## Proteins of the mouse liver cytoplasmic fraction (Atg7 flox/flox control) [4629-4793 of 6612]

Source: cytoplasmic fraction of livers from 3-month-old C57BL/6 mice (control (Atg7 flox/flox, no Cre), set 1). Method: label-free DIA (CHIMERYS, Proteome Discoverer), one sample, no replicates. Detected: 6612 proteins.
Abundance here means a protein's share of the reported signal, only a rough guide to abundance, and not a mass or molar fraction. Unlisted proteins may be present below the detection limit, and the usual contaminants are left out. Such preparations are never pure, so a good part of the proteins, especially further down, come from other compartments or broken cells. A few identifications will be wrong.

4629. Rpp30 Ribonuclease P protein subunit p30 — 1.7 ppm, annotated in: nucleus and nucleolus
4630. Dapk2 Death-associated protein kinase 2 — 1.7 ppm, annotated in: cytoplasm and cytoplasmic vesicle
4631. Carmil1 F-actin-uncapping protein LRRC16A — 1.7 ppm, annotated in: cytoplasm and cytoskeleton
4632. Rps6kb1 Ribosomal protein S6 kinase beta-1 — 1.7 ppm, annotated in: cytoplasm and synapse
4633. Slc44a2 Choline transporter-like protein 2 — 1.7 ppm, annotated in: cell membrane and mitochondrion
4634. Ptpn2 Tyrosine-protein phosphatase non-receptor type 2 — 1.7 ppm, annotated in: endoplasmic reticulum and nucleus
4635. Rbck1 RanBP-type and C3HC4-type zinc finger-containing protein 1 — 1.7 ppm
4636. Marcksl1 MARCKS-related protein — 1.7 ppm, annotated in: cytoplasm and cytoskeleton
4637. Hgh1 Protein HGH1 homolog — 1.7 ppm
4638. Fbxl15 F-box/LRR-repeat protein 15 — 1.7 ppm, annotated in: cytoplasm
4639. Usp12 Ubiquitin carboxyl-terminal hydrolase 12 — 1.7 ppm, annotated in: nucleus and cytoplasm
4640. Slc12a4 Solute carrier family 12 member 4 — 1.7 ppm, annotated in: cell membrane
4641. Limd1 LIM domain-containing protein 1 — 1.7 ppm, annotated in: cytoplasm and nucleus
4642. Tarbp2 RISC-loading complex subunit TARBP2 — 1.7 ppm, annotated in: cytoplasm and perinuclear region
4643. Pfdn5 Prefoldin subunit 5 — 1.7 ppm, annotated in: nucleus
4644. Ankrd46 Ankyrin repeat domain-containing protein 46 — 1.6 ppm, annotated in: membrane
4645. Snx18 Sorting nexin-18 — 1.6 ppm, annotated in: endomembrane system and endosome membrane
4646. Tram2 Translocating chain-associated membrane protein 2 — 1.6 ppm, annotated in: membrane
4647. Kdm5a Lysine-specific demethylase 5A — 1.6 ppm, annotated in: nucleus and nucleolus
4648. Vamp4 Vesicle-associated membrane protein 4 — 1.6 ppm, annotated in: Golgi
4649. Nid1 Nidogen-1 — 1.6 ppm, annotated in: secreted and extracellular space
4650. Supt6h Transcription elongation factor SPT6 — 1.6 ppm, annotated in: nucleus
4651. Casp9 Caspase-9 — 1.6 ppm
4652. Apba3 Amyloid-beta A4 precursor protein-binding family A member 3 — 1.6 ppm, annotated in: cytoplasm and perinuclear region
4653. Twf2 Twinfilin-2 — 1.6 ppm, annotated in: cytoplasm and cytoskeleton
4654. Rab30 Ras-related protein Rab-30 — 1.6 ppm, annotated in: membrane and Golgi
4655. Abca3 Phospholipid-transporting ATPase ABCA3 — 1.6 ppm, annotated in: endosome and multivesicular body membrane
4656. Uckl1 Uridine-cytidine kinase-like 1 — 1.6 ppm, annotated in: cytoplasm and nucleus
4657. Zer1 Protein zer-1 homolog — 1.6 ppm
4658. Vma12 Vacuolar ATPase assembly protein VMA12 — 1.6 ppm, annotated in: cytoplasmic vesicle and copi-coated vesicle membrane
4659. Tsr1 Pre-rRNA-processing protein TSR1 homolog — 1.6 ppm, annotated in: nucleus and nucleolus
4660. Tmem35b Transmembrane protein 35B — 1.6 ppm, annotated in: membrane
4661. Evl Ena/VASP-like protein — 1.6 ppm, annotated in: cytoplasm and cytoskeleton
4662. Mettl2 tRNA N(3)-cytidine methyltransferase METTL2 — 1.6 ppm, annotated in: cytoplasm
4663. Prkcb Protein kinase C beta type — 1.6 ppm, annotated in: cytoplasm and nucleus
4664. Calcoco1 Calcium-binding and coiled-coil domain-containing protein 1 — 1.6 ppm, annotated in: cytoplasm and nucleus
4665. Snx8 Sorting nexin-8 — 1.6 ppm, annotated in: early endosome membrane
4666. Pdpr Pyruvate dehydrogenase phosphatase regulatory subunit, mitochondrial — 1.6 ppm, annotated in: mitochondrion
4667. Aagab Alpha- and gamma-adaptin-binding protein p34 — 1.6 ppm, annotated in: cytoplasm and cytosol
4668. Rnf25 E3 ubiquitin-protein ligase RNF25 — 1.6 ppm, annotated in: cytoplasm
4669. H1-1 Histone H1.1 — 1.6 ppm, annotated in: nucleus and chromosome
4670. Alkbh7 Alpha-ketoglutarate-dependent dioxygenase alkB homolog 7, mitochondrial — 1.6 ppm, annotated in: mitochondrion
4671. Cyp4f3 Cytochrome P450 4F3 — 1.6 ppm, annotated in: endoplasmic reticulum and microsome membrane
4672. Cnot8 CCR4-NOT transcription complex subunit 8 — 1.6 ppm, annotated in: cytoplasm and nucleus
4673. Mt2 Metallothionein-2 — 1.6 ppm
4674. Bcat2 Branched-chain-amino-acid aminotransferase, mitochondrial — 1.6 ppm, annotated in: mitochondrion
4675. Card19 Caspase recruitment domain-containing protein 19 — 1.6 ppm, annotated in: endoplasmic reticulum and mitochondrion
4676. Polr2c DNA-directed RNA polymerase II subunit RPB3 — 1.6 ppm, annotated in: nucleus
4677. Rcsd1 CapZ-interacting protein — 1.6 ppm
4678. Ankmy2 Ankyrin repeat and MYND domain-containing protein 2 — 1.6 ppm, annotated in: cell projection and cilium
4679. Plin4 Perilipin-4 — 1.6 ppm, annotated in: cell membrane and cytoplasm
4680. Kalrn Kalirin — 1.6 ppm, annotated in: cytoplasm and cytoskeleton
4681. Dctpp1 dCTP pyrophosphatase 1 — 1.6 ppm, annotated in: cytoplasm and cytosol
4682. P01801 Ig heavy chain V-III region J606 — 1.6 ppm
4683. Gid4 Glucose-induced degradation protein 4 homolog — 1.6 ppm
4684. Tmem87a Transmembrane protein 87A — 1.6 ppm, annotated in: cell membrane and Golgi
4685. Als2cl ALS2 C-terminal-like protein — 1.6 ppm, annotated in: cytoplasm
4686. Dcn Decorin — 1.6 ppm, annotated in: secreted and extracellular space
4687. Themis2 Protein THEMIS2 — 1.6 ppm, annotated in: nucleus and cytoplasm
4688. Arhgap42 Rho GTPase-activating protein 42 — 1.6 ppm
4689. Micu2 Calcium uptake protein 2, mitochondrial — 1.6 ppm, annotated in: mitochondrion
4690. Dram2 DNA damage-regulated autophagy modulator protein 2 — 1.6 ppm, annotated in: lysosome and photoreceptor inner segment
4691. Sash1 SAM and SH3 domain-containing protein 1 — 1.6 ppm, annotated in: cytoplasm
4692. Rab8b Ras-related protein Rab-8B — 1.6 ppm, annotated in: cell membrane and cytoplasmic vesicle
4693. Magi3 Membrane-associated guanylate kinase, WW and PDZ domain-containing protein 3 — 1.6 ppm, annotated in: cell membrane and cell junction
4694. Itfg2 KICSTOR complex protein ITFG2 — 1.6 ppm, annotated in: lysosome
4695. Cavin1 Caveolae-associated protein 1 — 1.6 ppm, annotated in: membrane and caveola
4696. Adat1 tRNA-specific adenosine deaminase 1 — 1.6 ppm
4697. Fen1 Flap endonuclease 1 — 1.6 ppm, annotated in: nucleus and nucleolus
4698. Jmjd8 JmjC domain-containing protein 8 — 1.6 ppm, annotated in: endoplasmic reticulum and cytoplasm
4699. Nfkb2 Nuclear factor NF-kappa-B p100 subunit — 1.6 ppm, annotated in: nucleus and cytoplasm
4700. Fgd4 FYVE, RhoGEF and PH domain-containing protein 4 — 1.6 ppm, annotated in: cytoplasm and cytoskeleton
4701. Mink1 Misshapen-like kinase 1 — 1.6 ppm, annotated in: cytoplasm and postsynaptic density
4702. Pik3ca Phosphatidylinositol 4,5-bisphosphate 3-kinase catalytic subunit alpha isoform — 1.6 ppm
4703. Q80WR5 UPF0688 protein C1orf174 homolog — 1.6 ppm, annotated in: nucleus
4704. Bloc1s4 Biogenesis of lysosome-related organelles complex 1 subunit 4 — 1.6 ppm, annotated in: cytoplasm
4705. Elmo1 Engulfment and cell motility protein 1 — 1.6 ppm, annotated in: cytoplasm and cell membrane
4706. Aurka Aurora kinase A — 1.6 ppm, annotated in: cytoplasm and cytoskeleton
4707. Cnn2 Calponin-2 — 1.6 ppm
4708. Zfand1 AN1-type zinc finger protein 1 — 1.5 ppm, annotated in: cytoplasm and stress granule
4709. Apom Apolipoprotein M — 1.5 ppm, annotated in: secreted
4710. Pdpk1 3-phosphoinositide-dependent protein kinase 1 — 1.5 ppm, annotated in: cytoplasm and nucleus
4711. Gipc1 PDZ domain-containing protein GIPC1 — 1.5 ppm, annotated in: cytoplasm and membrane
4712. Map4k5 Mitogen-activated protein kinase kinase kinase kinase 5 — 1.5 ppm, annotated in: cytoplasm
4713. Q91WE4 UPF0729 protein C18orf32 homolog — 1.5 ppm, annotated in: endoplasmic reticulum and lipid droplet
4714. Arl6ip4 ADP-ribosylation factor-like protein 6-interacting protein 4 — 1.5 ppm, annotated in: nucleus and nucleolus
4715. Aplp2 Amyloid beta precursor like protein 2 — 1.5 ppm, annotated in: cell membrane and nucleus
4716. Sp100 Nuclear autoantigen Sp-100 — 1.5 ppm, annotated in: nucleus and pml body
4717. Gcgr Glucagon receptor — 1.5 ppm, annotated in: cell membrane
4718. Tiam2 Rho guanine nucleotide exchange factor TIAM2 — 1.5 ppm, annotated in: cytoplasm and cell projection
4719. Cyb5r1 NADH-cytochrome b5 reductase 1 — 1.5 ppm, annotated in: membrane
4720. Prpf3 U4/U6 small nuclear ribonucleoprotein Prp3 — 1.5 ppm, annotated in: nucleus
4721. Ik Protein Red — 1.5 ppm, annotated in: nucleus and nucleoplasm
4722. Gtf2f2 General transcription factor IIF subunit 2 — 1.5 ppm, annotated in: nucleus
4723. Top1 DNA topoisomerase 1 — 1.5 ppm, annotated in: nucleus and nucleolus
4724. Snx30 Sorting nexin-30 — 1.5 ppm, annotated in: early endosome membrane
4725. Lpin1 Phosphatidate phosphatase LPIN1 — 1.5 ppm, annotated in: mitochondrion and cytoplasm
4726. Ankrd44 Serine/threonine-protein phosphatase 6 regulatory ankyrin repeat subunit B — 1.5 ppm
4727. Inpp5d Phosphatidylinositol 3,4,5-trisphosphate 5-phosphatase 1 — 1.5 ppm, annotated in: cytoplasm and cell membrane
4728. Trim32 E3 ubiquitin-protein ligase TRIM32 — 1.5 ppm, annotated in: cytoplasm
4729. Mkln1 Muskelin — 1.5 ppm, annotated in: cytoplasm and cytosol
4730. Rex1bd Required for excision 1-B domain-containing protein — 1.5 ppm
4731. Prpf40a Pre-mRNA-processing factor 40 homolog A — 1.5 ppm, annotated in: nucleus
4732. Ttc19 Tetratricopeptide repeat protein 19, mitochondrial — 1.5 ppm, annotated in: mitochondrion
4733. Pxk PX domain-containing protein kinase-like protein — 1.5 ppm, annotated in: cytoplasm and cell membrane
4734. Borcs5 BLOC-1-related complex subunit 5 — 1.5 ppm, annotated in: lysosome
4735. Chmp2b Charged multivesicular body protein 2b — 1.5 ppm, annotated in: cytoplasm and cytosol
4736. Ankrd13a Ankyrin repeat domain-containing protein 13A — 1.5 ppm, annotated in: cell membrane and late endosome
4737. Fam20b Glycosaminoglycan xylosylkinase — 1.5 ppm, annotated in: Golgi
4738. Cradd Death domain-containing protein CRADD — 1.5 ppm, annotated in: cytoplasm and nucleus
4739. Lmna Prelamin-A/C — 1.5 ppm, annotated in: nucleus and nucleoplasm
4740. Slc38a10 Solute carrier family 38 member 10 — 1.5 ppm, annotated in: membrane
4741. Tcn2 Transcobalamin-2 — 1.5 ppm, annotated in: secreted
4742. Slc38a7 Sodium-coupled neutral amino acid transporter 7 — 1.5 ppm, annotated in: lysosome and cell projection
4743. Tor2a Torsin-2A — 1.5 ppm, annotated in: endoplasmic reticulum
4744. Nfkbib NF-kappa-B inhibitor beta — 1.5 ppm, annotated in: cytoplasm and nucleus
4745. Tamm41 Phosphatidate cytidylyltransferase, mitochondrial — 1.5 ppm, annotated in: mitochondrion
4746. Higd1a HIG1 domain family member 1A, mitochondrial — 1.5 ppm, annotated in: mitochondrion
4747. Mto1 5-taurinomethyluridine-[tRNA] synthase subunit MTO1, mitochondrial — 1.5 ppm, annotated in: mitochondrion
4748. Ogfod3 2-oxoglutarate and iron-dependent oxygenase domain-containing protein 3 — 1.5 ppm, annotated in: membrane
4749. Nck2 Cytoplasmic protein NCK2 — 1.5 ppm, annotated in: cytoplasm and endoplasmic reticulum
4750. Fam107b Protein FAM107B — 1.5 ppm
4751. Stat5a Signal transducer and activator of transcription 5A — 1.5 ppm, annotated in: cytoplasm and nucleus
4752. Nectin3 Nectin-3 — 1.5 ppm, annotated in: cell membrane and postsynaptic cell membrane
4753. F11 Coagulation factor XI — 1.5 ppm, annotated in: secreted
4754. Bcr Breakpoint cluster region protein — 1.5 ppm, annotated in: postsynaptic density and cell projection
4755. Pja2 E3 ubiquitin-protein ligase Praja-2 — 1.5 ppm, annotated in: cytoplasm and cell membrane
4756. Rfc3 Replication factor C subunit 3 — 1.5 ppm, annotated in: nucleus
4757. Arhgap32 Rho GTPase-activating protein 32 — 1.5 ppm, annotated in: postsynaptic density and cell projection
4758. Gls Glutaminase kidney isoform, mitochondrial — 1.5 ppm, annotated in: mitochondrion and cytoplasm
4759. Cpsf1 Cleavage and polyadenylation specificity factor subunit 1 — 1.4 ppm, annotated in: nucleus and nucleoplasm
4760. Ccnt1 Cyclin-T1 — 1.4 ppm, annotated in: nucleus
4761. Ablim1 Actin-binding LIM protein 1 — 1.4 ppm, annotated in: cytoplasm and cytoskeleton
4762. Wdr20 WD repeat-containing protein 20 — 1.4 ppm, annotated in: cytoplasm and nucleus
4763. Txnl4a Thioredoxin-like protein 4A — 1.4 ppm, annotated in: nucleus
4764. Zfyve21 Zinc finger FYVE domain-containing protein 21 — 1.4 ppm, annotated in: cell junction and focal adhesion
4765. Nop2 28S rRNA (cytosine-C(5))-methyltransferase — 1.4 ppm, annotated in: nucleus and nucleolus
4766. Kiaa2013 Uncharacterized protein KIAA2013 — 1.4 ppm, annotated in: membrane
4767. Ppp2r2d Serine/threonine-protein phosphatase 2A 55 kDa regulatory subunit B delta isoform — 1.4 ppm, annotated in: cytoplasm
4768. Yipf6 Protein YIPF6 — 1.4 ppm, annotated in: Golgi
4769. Slc30a10 Calcium/manganese antiporter SLC30A10 — 1.4 ppm, annotated in: cell membrane and Golgi
4770. Atf7ip Activating transcription factor 7-interacting protein 1 — 1.4 ppm, annotated in: nucleus
4771. Trir Telomerase RNA component interacting RNase — 1.4 ppm
4772. Tubb1 Tubulin beta-1 chain — 1.4 ppm, annotated in: cytoplasm and cytoskeleton
4773. Pcm1 Pericentriolar material 1 protein — 1.4 ppm, annotated in: cytoplasm and cytoskeleton
4774. Tmem70 Transmembrane protein 70, mitochondrial — 1.4 ppm, annotated in: mitochondrion
4775. Gtpbp4 GTP-binding protein 4 — 1.4 ppm, annotated in: nucleus and nucleolus
4776. Hspa1l Heat shock 70 kDa protein 1-like — 1.4 ppm
4777. Rap2a Ras-related protein Rap-2a — 1.4 ppm, annotated in: midbody and cell projection
4778. Tmem68 DGAT1/2-independent enzyme synthesizing storage lipids — 1.4 ppm, annotated in: endoplasmic reticulum
4779. Alkbh5 RNA demethylase ALKBH5 — 1.4 ppm, annotated in: nucleus
4780. Stx6 Syntaxin-6 — 1.4 ppm, annotated in: Golgi and recycling endosome membrane
4781. Nav3 Neuron navigator 3 — 1.4 ppm, annotated in: nucleus
4782. Impact Protein IMPACT — 1.4 ppm, annotated in: cytoplasm
4783. Gtf2e2 General transcription factor IIE subunit 2 — 1.4 ppm, annotated in: nucleus
4784. Zmiz1 Zinc finger MIZ domain-containing protein 1 — 1.4 ppm, annotated in: nucleus and nucleoplasm
4785. Il16 Pro-interleukin-16 — 1.4 ppm, annotated in: secreted and cytoplasm
4786. Pdcd2 Programmed cell death protein 2 — 1.4 ppm, annotated in: nucleus
4787. Wwox WW domain-containing oxidoreductase — 1.4 ppm, annotated in: cytoplasm and nucleus
4788. P01843 Ig lambda-1 chain C region — 1.4 ppm
4789. Mecp2 Methyl-CpG-binding protein 2 — 1.4 ppm, annotated in: nucleus
4790. Hmgcr 3-hydroxy-3-methylglutaryl-coenzyme A reductase — 1.4 ppm, annotated in: endoplasmic reticulum and peroxisome
4791. Qrich1 Transcriptional regulator QRICH1 — 1.4 ppm, annotated in: nucleus and cytoplasm
4792. Nelfa Negative elongation factor A — 1.4 ppm, annotated in: nucleus
4793. Mepce 7SK snRNA methylphosphate capping enzyme — 1.4 ppm, annotated in: nucleus